Drosophila melanogaster RpL27 (60S ribosomal protein L27) [Q9VBN5]

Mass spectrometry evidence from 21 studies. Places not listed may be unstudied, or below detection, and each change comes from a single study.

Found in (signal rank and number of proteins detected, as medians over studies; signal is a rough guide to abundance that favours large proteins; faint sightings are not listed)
  prepupa  no. 160 of 6900 (1 study)
  testis  no. 180 of 5700 (1 study)
  larva  no. 180 of 5100 (2 studies, 83 to 280)
  male accessory gland  no. 100 of 1500 (1 study)
  S2 cells  no. 140 of 1400 (1 study)
  S2 cells (Drosophila melanogaster with Cricket paralysis virus)  no. 150 of 1400 (1 study)
  S2R+ cells  no. 280 of 4200 (1 study)
  head  no. 400 of 5300 (3 studies, 320 to 620)
  whole body  no. 420 of 4900 (2 studies, 300 to 550)
  female reproductive tract  no. 360 of 1700 (1 study)
  flight muscle  no. 430 of 2200 (1 study)
  midgut  no. 560 of 1400 (3 studies, 530 to 570)
  trachea  no. 470 of 700 (1 study)

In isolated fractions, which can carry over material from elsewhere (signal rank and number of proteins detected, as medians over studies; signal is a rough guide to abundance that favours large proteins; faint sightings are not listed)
  embryo, nucleus  no. 32 of 3600 (1 study)
  L2-4 cells, membranes  no. 49 of 3900 (1 study)
  L2-4 cells, soluble nuclear extract  no. 62 of 3800 (1 study)
  L2-4 cells, chromatin  no. 66 of 3400 (1 study)
  L2-4 cells, cytoplasm  no. 67 of 3300 (1 study)
  L2-4 cells, final pellet  no. 68 of 3300 (1 study)
  embryo, nuclear matrix  no. 61 of 1300 (1 study)
  S2 cells, lipid droplets  no. 130 of 4100 (1 study)
  Kc167 cells, nucleus  no. 140 of 3600 (1 study)
  brain, mitochondria  no. 340 of 2000 (1 study)

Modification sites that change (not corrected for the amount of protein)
  K116 SUMOylation (diGly remnant on lysine) (Q9VBN5): 6xHis-SUMO-TR pull-down vs wild-type control pull-down — ovaries of adult Drosophila melanogaster, Ni-affinity purified and K-GG enriched — quantified only in His-SUMO (n=3)
  K122 SUMOylation (diGly remnant on lysine) (Q9VBN5): 6xHis-SUMO-TR pull-down vs wild-type control pull-down — ovaries of adult Drosophila melanogaster, Ni-affinity purified and K-GG enriched — quantified only in His-SUMO (n=3)
  K94 SUMOylation (diGly remnant on lysine) (Q9VBN5): 6xHis-SUMO-TR pull-down vs wild-type control pull-down — ovaries of adult Drosophila melanogaster, Ni-affinity purified and K-GG enriched — quantified only in His-SUMO (n=3)